**Emiliania huxleyi EMIHUDRAFT_417649 – Alpha subunit of succinate-CoA ligase**

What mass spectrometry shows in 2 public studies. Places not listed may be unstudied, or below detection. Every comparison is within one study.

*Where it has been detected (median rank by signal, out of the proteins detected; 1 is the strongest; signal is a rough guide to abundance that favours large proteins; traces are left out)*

cultured cells — #590 of 2300 (2 studies, 550 to 640)

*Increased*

Emiliania huxleyi cultures; 100 nM HHQ vs DMSO control: 1.5x (n=4)
axenic Emiliania huxleyi CCMP2090 cultures; 100 ng/ml HHQ vs DMSO vehicle control: 1.6x (n=4)